**FDO1 – Protein FDO1, Saccharomyces cerevisiae**

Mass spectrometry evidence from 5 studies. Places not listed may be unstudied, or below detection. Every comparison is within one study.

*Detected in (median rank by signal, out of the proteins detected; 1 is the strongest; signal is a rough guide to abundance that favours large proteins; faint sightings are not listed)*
• cultured cells: no. 2500 of 4100 (1 study)

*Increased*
• 2 h recovery vs YPE growth, wild type — Saccharomyces cerevisiae cells — 2.1-fold (n=3)

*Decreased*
• 2 h glycerol at 37°C vs glucose, wild type — Saccharomyces cerevisiae BY4741 cells — 2.3-fold (n=4)
• desiccated and rehydrated soluble fraction vs total lysate — clarified lysate of Saccharomyces cerevisiae BY4742 cells from log-phase culture — 2-fold (n=3)

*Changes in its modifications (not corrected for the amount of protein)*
• S330 phosphorylation (P40214): PKA inhibitor vs untreated, in exponential growth — Saccharomyces cerevisiae cells grown in SD medium — 4.8-fold lower (n=3)
• S330 phosphorylation (P40214): nitrogen starvation vs exponential growth, wild type — Saccharomyces cerevisiae wild-type cells grown in synthetic dextrose complete medium — 2.9-fold lower (n=6)
• S332 phosphorylation (P40214): nitrogen starvation vs exponential growth, wild type — Saccharomyces cerevisiae wild-type cells grown in synthetic dextrose complete medium — 2.8-fold lower (n=6)
• S65 phosphorylation (P40214): nitrogen starvation vs exponential growth, wild type — Saccharomyces cerevisiae wild-type cells grown in synthetic dextrose complete medium — 1.6-fold lower (n=6)